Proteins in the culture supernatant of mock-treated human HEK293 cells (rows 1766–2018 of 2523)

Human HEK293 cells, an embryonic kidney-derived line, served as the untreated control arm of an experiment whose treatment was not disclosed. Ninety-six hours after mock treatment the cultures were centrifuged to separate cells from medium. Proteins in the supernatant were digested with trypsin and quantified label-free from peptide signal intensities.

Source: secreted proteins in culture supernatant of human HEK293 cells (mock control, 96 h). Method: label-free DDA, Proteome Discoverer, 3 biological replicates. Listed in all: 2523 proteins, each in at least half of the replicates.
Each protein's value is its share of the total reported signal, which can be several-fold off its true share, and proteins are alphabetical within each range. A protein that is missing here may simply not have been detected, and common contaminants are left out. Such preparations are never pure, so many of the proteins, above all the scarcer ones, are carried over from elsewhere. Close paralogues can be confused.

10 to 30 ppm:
Angio-associated migratory cell protein (AAMP): known location: cell membrane and cytoplasm; Cytoplasmic aconitate hydratase (ACO1): known location: cytoplasm and cytosol; Actin-like protein 6A (ACTL6A): known location: nucleus; Adipose-secreted signaling protein (ADISSP): known location: secreted; Arf-GAP domain and FG repeat-containing protein 1 (AGFG1): known location: nucleus and cytoplasmic vesicle; RAC-alpha serine/threonine-protein kinase (AKT1/AKT3): known location: cytoplasm and nucleus; CD166 antigen (ALCAM): known location: cell membrane and cell projection; Angiomotin (AMOT): known location: cell junction and tight junction; Ankyrin-2 (ANK2): known location: cytoplasm and cytoskeleton; Ankyrin repeat and KH domain-containing protein 1 (ANKHD1): known location: cytoplasm; AP-1 complex subunit sigma-2 (AP1S2): known location: Golgi and cytoplasmic vesicle membrane; AP-2 complex subunit alpha-2 (AP2A2): known location: cell membrane and membrane; Amyloid beta precursor like protein 1 (APLP1): known location: cell membrane and cytoplasm; E3 ubiquitin-protein ligase ARIH1 (ARIH1): known location: cytoplasm and nucleus; ADP-ribosylation factor-like protein 2-binding protein (ARL2BP): known location: cytoplasm and mitochondrion; Argininosuccinate lyase (ASL); V-type proton ATPase subunit C 1 (ATP6V1C1): known location: cytoplasmic vesicle and secretory vesicle; V-type proton ATPase subunit H (ATP6V1H): known location: cytoplasmic vesicle and clathrin-coated vesicle membrane; BRISC and BRCA1-A complex member 1 (BABAM1): known location: cytoplasm and nucleus; Basal cell adhesion molecule (BCAM): known location: cell membrane.
Protein bicaudal D homolog 2 (BICD2): known location: Golgi and cytoplasm; Biogenesis of lysosome-related organelles complex 1 subunit 2 (BLOC1S2): known location: cytoplasm and cytoskeleton; Bone morphogenetic protein 6 (BMP6): known location: secreted; Biorientation of chromosomes in cell division protein 1 (BOD1/BOD1L1): known location: cytoplasm and cytoskeleton; BLOC-1-related complex subunit 5 (BORCS5): known location: lysosome; Bromodomain-containing protein 4 (BRD4): known location: nucleus and chromosome; Protein BRICK1 (BRK1): known location: cytoplasm and cytoskeleton; Bystin (BYSL): known location: cytoplasm and nucleus; Complement component 1 Q subcomponent-binding protein, mitochondrial (C1QBP): known location: mitochondrion and nucleus; Cell adhesion molecule 1 (CADM1): known location: cell membrane and synapse; Calcium/calmodulin-dependent protein kinase type II subunit delta (CAMK2D): known location: cell membrane and sarcolemma; Calpain-7 (CAPN7): known location: nucleus; Catalase (CAT): known location: peroxisome; E3 ubiquitin-protein ligase CBL (CBL): known location: cytoplasm and cell membrane; CD109 antigen (CD109): known location: cell membrane; CD2-associated protein (CD2AP): known location: cytoplasm and cytoskeleton; CD99 antigen-like protein 2 (CD99L2): known location: cell membrane and cell junction; Centrosomal protein 43 (CEP43): known location: cytoplasm and cytoskeleton; Centrin-2 (CETN2): known location: cytoplasm and cytoskeleton; Coiled-coil-helix-coiled-coil-helix domain-containing protein 2 (CHCHD2): known location: nucleus and mitochondrion.
Chordin (CHRD): known location: secreted; Chromatin target of PRMT1 protein (CHTOP): known location: nucleus and nucleolus; Probable cytosolic iron-sulfur protein assembly protein CIAO1 (CIAO1): known location: cytoplasm; Creatine kinase U-type, mitochondrial (CKMT1A): known location: mitochondrion; Clustered mitochondria protein homolog (CLUH): known location: cytoplasm and cytoplasmic granule; CCR4-NOT transcription complex subunit 1 (CNOT1): known location: cytoplasm and p-body; Cytochrome c oxidase assembly factor 6 homolog (COA6): known location: mitochondrion; Coordinator of PRMT5 and differentiation stimulator (COPRS): known location: nucleus; COP9 signalosome complex subunit 8 (COPS8): known location: cytoplasm and nucleus; Coronin-7 (CORO7): known location: Golgi and cytoplasmic vesicle; Cytochrome c oxidase subunit 4 isoform 1, mitochondrial (COX4I1): known location: mitochondrion; Cartilage-associated protein (CRTAP): known location: secreted and extracellular space; Quinone oxidoreductase-like protein 1 (CRYZL1): known location: early endosome; Casein kinase II subunit alpha (CSNK2A1): known location: nucleus; Cysteine and glycine-rich protein 2 (CSRP2): known location: nucleus; Cleavage stimulation factor subunit 2 tau variant (CSTF2T): known location: nucleus; Catenin delta-1 (CTNND1): known location: cell junction and adherens junction; Copper homeostasis protein cutC homolog (CUTC): known location: cytoplasm and nucleus; Deoxycytidylate deaminase (DCTD); Disco-interacting protein 2 homolog B (DIP2B): known location: cell projection and dendrite.
Divergent protein kinase domain 2A (DIPK2A): known location: cytoplasmic vesicle and copi-coated vesicle; Dickkopf-related protein 3 (DKK3): known location: secreted; Delta-like protein 1 (DLL1): known location: apical cell membrane and cell junction; DnaJ homolog subfamily C member 2 (DNAJC2): known location: nucleus and cytoplasm; DNA (cytosine-5)-methyltransferase 1 (DNMT1): known location: nucleus; Protein DPCD (DPCD); Developmentally-regulated GTP-binding protein 1 (DRG1): known location: nucleus and cytoplasm; Cytoplasmic dynein 1 light intermediate chain 2 (DYNC1LI2): known location: cytoplasm and cytoskeleton; Dynein light chain 1, cytoplasmic (DYNLL1): known location: cytoplasm and cytoskeleton; Dynein light chain roadblock-type 1 (DYNLRB1): known location: cytoplasm and cytoskeleton; Proteasome adapter and scaffold protein ECM29 (ECPAS): known location: endoplasmic reticulum and endosome; Translation initiation factor eIF2B subunit beta (EIF2B2): known location: cytoplasm and cytosol; Translation initiation factor eIF2B subunit delta (EIF2B4): known location: cytoplasm and cytosol; Eukaryotic translation initiation factor 4E-binding protein 2 (EIF4EBP2): known location: cytoplasm and nucleus; Eukaryotic translation initiation factor 4 gamma 2 (EIF4G2); Emerin (EMD): known location: nucleus; Exosome complex component 10 (EXOSC10): known location: cytoplasm and nucleus; Exosome complex component RRP4 (EXOSC2): known location: cytoplasm and nucleus; Exosome complex component RRP42 (EXOSC7): known location: nucleus and nucleolus; Oxaloacetate tautomerase FAHD2A, mitochondrial (FAHD2A): known location: mitochondrion.
Protein FAM114A2 (FAM114A2); Constitutive coactivator of peroxisome proliferator-activated receptor gamma (FAM120B): known location: nucleus; Protein FAM50B (FAM50B/FAM50A); Far upstream element-binding protein 3 (FUBP3): known location: nucleus; Polypeptide N-acetylgalactosaminyltransferase 6 (GALNT6): known location: Golgi; Transcriptional repressor p66-alpha (GATAD2A/GATAD2B): known location: nucleus and chromosome; Putative glutamine amidotransferase-like class 1 domain-containing protein 3B, mitochondrial (GATD3B); Grancalcin (GCA): known location: cytoplasm and cytoplasmic granule membrane; GDNF family receptor alpha-1 (GFRA1): known location: cell membrane and Golgi; ADP-ribosylation factor-binding protein GGA1 (GGA1): known location: Golgi and endosome membrane; GRB10-interacting GYF protein 2 (GIGYF2); DNA replication complex GINS protein PSF3 (GINS3): known location: nucleus and chromosome; Glomulin (GLMN); Glutaredoxin-1 (GLRX): known location: cytoplasm; GrpE protein homolog 1, mitochondrial (GRPEL1): known location: mitochondrion; General transcription factor IIF subunit 1 (GTF2F1): known location: nucleus; General transcription factor IIF subunit 2 (GTF2F2): known location: nucleus; General transcription factor II-I (GTF2I): known location: cytoplasm and nucleus; Histone H1.10 (H1-10): known location: nucleus and chromosome; Hepatoma-derived growth factor-related protein 3 (HDGFL3): known location: nucleus.
E3 ubiquitin-protein ligase HECTD1 (HECTD1); Hemicentin-1 (HMCN1): known location: secreted and extracellular space; Histone PARylation factor 1 (HPF1): known location: chromosome and nucleus; Heparan-sulfate 6-O-sulfotransferase 2 (HS6ST2): known location: membrane; MICOS complex subunit MIC60 (IMMT): known location: mitochondrion; Importin-11 (IPO11): known location: cytoplasm and nucleus; Inosine triphosphate pyrophosphatase (ITPA): known location: cytoplasm; Uncharacterized protein KIAA1143 (KIAA1143); EKC/KEOPS complex subunit LAGE3 (LAGE3): known location: cytoplasm and nucleus; Laminin subunit beta-2 (LAMB2): known location: secreted and extracellular space; La-related protein 7 (LARP7): known location: nucleus and nucleoplasm; Leucine carboxyl methyltransferase 1 (LCMT1); LIM domain and actin-binding protein 1 (LIMA1): known location: cytoplasm and cell junction; Leucine-rich alpha-2-glycoprotein (LRG1): known location: secreted; Low-density lipoprotein receptor-related protein 2 (LRP2): known location: apical cell membrane and endosome lumen; Leucine-rich PPR motif-containing protein, mitochondrial (LRPPRC): known location: mitochondrion and nucleus; Leucine-rich repeat-containing protein 59 (LRRC59): known location: microsome membrane and endoplasmic reticulum; Putative RNA-binding protein Luc7-like 2 (LUC7L2): known location: nucleus and nucleoplasm; Cell growth-regulating nucleolar protein (LYAR): known location: nucleus and nucleolus; Ensconsin (MAP7): known location: cytoplasm and perinuclear region.
Matrilin-3 (MATN3): known location: secreted; MMS19 nucleotide excision repair protein homolog (MMS19): known location: nucleus and cytoplasm; Mannose-6-phosphate isomerase (MPI): known location: cytoplasm; Double-strand break repair protein MRE11 (MRE11): known location: nucleus and chromosome; Diphosphomevalonate decarboxylase (MVD): known location: cytoplasm; Matrix-remodeling-associated protein 7 (MXRA7): known location: membrane; MYG1 exonuclease (MYG1): known location: nucleus and nucleoplasm; N-acetyl-D-glucosamine kinase (NAGK); Neural cell adhesion molecule 1 (NCAM1): known location: cell membrane and secreted; SH2/SH3 adapter protein NCK1 (NCK1): known location: cytoplasm and endoplasmic reticulum; Protein NDNF (NDNF): known location: secreted; Protein NDRG1 (NDRG1): known location: cytoplasm and cytosol; Protein NDRG3 (NDRG3); Adaptin ear-binding coat-associated protein 1 (NECAP1): known location: cytoplasmic vesicle and clathrin-coated vesicle membrane; Negative elongation factor A (NELFA): known location: nucleus; Nuclear transcription factor Y subunit gamma (NFYC): known location: nucleus; Protein Niban 2 (NIBAN2): known location: cytoplasm and cytosol; Ribosyldihydronicotinamide dehydrogenase [quinone] (NQO2): known location: cytoplasm; Neuronal cell adhesion molecule (NRCAM): known location: cell membrane and cell projection; NudC domain-containing protein 3 (NUDCD3).
Diphosphoinositol polyphosphate phosphohydrolase 3-alpha (NUDT10): known location: cytoplasm; Diphosphoinositol polyphosphate phosphohydrolase 1 (NUDT3): known location: cytoplasm and nucleus; Nuclear pore complex protein Nup153 (NUP153): known location: nucleus and nuclear pore complex; Nuclear pore complex protein Nup214 (NUP214): known location: nucleus and nuclear pore complex; Proteasomal ATPase-associated factor 1 (PAAF1); Palladin (PALLD): known location: cytoplasm and cytoskeleton; Protein PAXX (PAXX): known location: nucleus and chromosome; PDZ and LIM domain protein 3 (PDLIM3): known location: cytoplasm and myofibril; Pyridoxal kinase (PDXK): known location: cytoplasm and cytosol; Proline-, glutamic acid- and leucine-rich protein 1 (PELP1): known location: nucleus and nucleolus; Prefoldin subunit 4 (PFDN4): known location: nucleus and cytoplasm; Phosphorylated adapter RNA export protein (PHAX): known location: nucleus and nucleoplasm; Pirin (PIR): known location: nucleus and cytoplasm; Phosphatidylinositol transfer protein alpha isoform (PITPNA): known location: cytoplasm and nucleus; Serine/threonine-protein kinase N2 (PKN2): known location: cytoplasm and nucleus; Lysosomal phospholipase A and acyltransferase (PLA2G15): known location: lysosome and secreted; Phospholipase A-2-activating protein (PLAA): known location: nucleus and cytoplasm; Tissue-type plasminogen activator (PLAT): known location: secreted and extracellular space; Pyridoxal phosphate homeostasis protein (PLPBP); Podocalyxin-like protein 2 (PODXL2): known location: membrane.
DNA polymerase epsilon subunit 3 (POLE3): known location: nucleus; DNA-directed RNA polymerases I and III subunit RPAC1 (POLR1C): known location: nucleus and nucleolus; DNA-directed RNA polymerase II subunit RPB7 (POLR2G): known location: nucleus; DNA-directed RNA polymerases I, II, and III subunit RPABC3 (POLR2H): known location: nucleus and nucleolus; DNA-directed RNA polymerase II subunit GRINL1A, isoforms 4/5 (POLR2M); Serine/threonine-protein phosphatase 4 regulatory subunit 2 (PPP4R2): known location: cytoplasm and cytoskeleton; Serine/threonine-protein phosphatase 6 regulatory subunit 1 (PPP6R1): known location: cytoplasm; Serine/threonine-protein phosphatase 6 regulatory subunit 2 (PPP6R2): known location: cytoplasm; cAMP-dependent protein kinase catalytic subunit gamma (PRKACG/PRKACA); 5'-AMP-activated protein kinase subunit gamma-1 (PRKAG1); Protein tyrosine phosphatase type IVA 2 (PTP4A2): known location: cell membrane and early endosome; Transcriptional regulator protein Pur-beta (PURB): known location: nucleus; Ras-related protein Rab-21 (RAB21): known location: endoplasmic reticulum and Golgi; Rab GTPase-activating protein 1 (RABGAP1): known location: cytoplasm and cytosol; Geranylgeranyl transferase type-2 subunit alpha (RABGGTA); Rap1 GTPase-GDP dissociation stimulator 1 (RAP1GDS1): known location: cytoplasm and cytosol; RNA-binding protein 25 (RBM25): known location: nucleus and cytoplasm; mRNA cap guanine-N(7) methyltransferase (RNMT): known location: nucleus; Roundabout homolog 1 (ROBO1): known location: cell membrane and cell projection; Rho-associated protein kinase 1 (ROCK1): known location: cytoplasm and cytoskeleton.
RNA polymerase II-associated protein 3 (RPAP3); Large ribosomal subunit protein eL14 (RPL14): known location: cytoplasm; Large ribosomal subunit protein eL21 (RPL21): known location: cytoplasm and cytosol; Ubiquitin-ribosomal protein eS31 fusion protein (RPS27A): known location: cytoplasm and nucleus; U3 small nucleolar RNA-interacting protein 2 (RRP9): known location: nucleus and nucleolus; Spliceosome associated factor 3, U4/U6 recycling protein (SART3): known location: nucleus and nucleoplasm; Syndecan-4 (SDC4): known location: membrane and secreted; Serine dehydratase-like (SDSL); Vesicle-trafficking protein SEC22b (SEC22B): known location: endoplasmic reticulum and Golgi; Protein transport protein Sec24A (SEC24A): known location: cytoplasmic vesicle and copii-coated vesicle membrane; Semaphorin-6A (SEMA6A): known location: cell membrane; Semaphorin-7A (SEMA7A): known location: cell membrane; Serpin B9 (SERPINB9): known location: cytoplasm; Epsilon-sarcoglycan (SGCE): known location: cell membrane and sarcolemma; Small glutamine-rich tetratricopeptide repeat-containing protein beta (SGTB); Protein shisa-5 (SHISA5): known location: endoplasmic reticulum and nucleus; Solute carrier family 12 member 2 (SLC12A2): known location: basolateral cell membrane; Zinc transporter ZIP10 (SLC39A10): known location: cell membrane and apical cell membrane; Zinc transporter ZIP6 (SLC39A6): known location: cell membrane and cell projection; High affinity cationic amino acid transporter 1 (SLC7A1): known location: cell membrane.
Slit homolog 2 protein (SLIT2): known location: secreted; SWI/SNF-related matrix-associated actin-dependent regulator of chromatin subfamily A-like protein 1 (SMARCAL1): known location: nucleus; SWI/SNF-related matrix-associated actin-dependent regulator of chromatin subfamily E member 1 (SMARCE1): known location: nucleus; Structural maintenance of chromosomes protein 1A (SMC1A): known location: nucleus and chromosome; Structural maintenance of chromosomes protein 2 (SMC2): known location: nucleus and cytoplasm; Structural maintenance of chromosomes protein 3 (SMC3): known location: nucleus and chromosome; Survival of motor neuron-related-splicing factor 30 (SMNDC1): known location: nucleus and cajal body; WD40 repeat-containing protein SMU1 (SMU1): known location: cytoplasm and nucleus; U1 small nuclear ribonucleoprotein C (SNRPC): known location: nucleus; Small nuclear ribonucleoprotein Sm D1 (SNRPD1): known location: cytoplasm and cytosol; Spartin (SPART): known location: cytoplasm and midbody; Spondin-1 (SPON1): known location: secreted and extracellular space; Signal recognition particle 14 kDa protein (SRP14): known location: cytoplasm; Serine/arginine-rich splicing factor 3 (SRSF3): known location: nucleus and cytoplasm; Serine/arginine-rich splicing factor 7 (SRSF7): known location: nucleus and cytoplasm; Signal transducing adapter molecule 1 (STAM): known location: cytoplasm and early endosome membrane; Striatin-4 (STRN4/STRN3): known location: cytoplasm; Sulfotransferase 1A1 (SULT1A1): known location: cytoplasm; SUZ RNA-binding domain-containing (SZRD1); Transferrin receptor protein 1 (TFRC): known location: cell membrane and melanosome.
Thymidine kinase, cytosolic (TK1): known location: cytoplasm; Transducin-like enhancer protein 4 (TLE4/TLE3): known location: nucleus; Transmembrane protein 25 (TMEM25): known location: cell membrane and secreted; 182 kDa tankyrase-1-binding protein (TNKS1BP1): known location: nucleus and cytoplasm; Transportin-2 (TNPO2): known location: cytoplasm and nucleus; Target of Myb1 membrane trafficking protein (TOM1): known location: cytoplasm and endosome membrane; Torsin-1A-interacting protein 2 (TOR1AIP2): known location: endoplasmic reticulum and nucleus; TP53-binding protein 1 (TP53BP1): known location: nucleus and chromosome; Tumor protein D53 (TPD52L1); TP53-regulated inhibitor of apoptosis 1 (TRIAP1): known location: mitochondrion; Cdc42-interacting protein 4 (TRIP10): known location: cytoplasm and cytoskeleton; TSC22 domain family protein 2 (TSC22D2); Tumor susceptibility gene 101 protein (TSG101): known location: cytoplasm and early endosome membrane; Tetraspanin-6 (TSPAN6): known location: membrane; Tubulin beta-6 chain (TUBB6): known location: cytoplasm and cytoskeleton; Thioredoxin domain-containing protein 12 (TXNDC12): known location: endoplasmic reticulum; Ubiquitin-associated protein 2 (UBAP2): known location: nucleus and chromosome; Ubiquitin-conjugating enzyme E2 S (UBE2S); Ubiquilin-4 (UBQLN4): known location: nucleus and cytoplasm; UDP-glucose 6-dehydrogenase (UGDH).
Uridine 5'-monophosphate synthase (UMPS); Ubiquitin carboxyl-terminal hydrolase 15 (USP15): known location: cytoplasm and nucleus; Non-selective voltage-gated ion channel VDAC2 (VDAC2): known location: mitochondrion and membrane; Vacuolar protein sorting-associated protein 28 homolog (VPS28): known location: cell membrane and late endosome membrane; Vacuolar protein sorting-associated protein 45 (VPS45): known location: Golgi and endosome membrane; WASH complex subunit 2C (WASHC2C): known location: early endosome membrane and cell membrane; WD repeat and HMG-box DNA-binding protein 1 (WDHD1): known location: nucleus and nucleoplasm; pre-mRNA 3' end processing protein WDR33 (WDR33): known location: nucleus; Pre-mRNA-splicing regulator WTAP (WTAP): known location: nucleus and nucleoplasm; Xin actin-binding repeat-containing protein 2 (XIRP2): known location: cell junction; Xyloside xylosyltransferase 1 (XXYLT1): known location: endoplasmic reticulum; Xylosyltransferase 2 (XYLT2): known location: Golgi and secreted; YLP motif-containing protein 1 (YLPM1): known location: nucleus.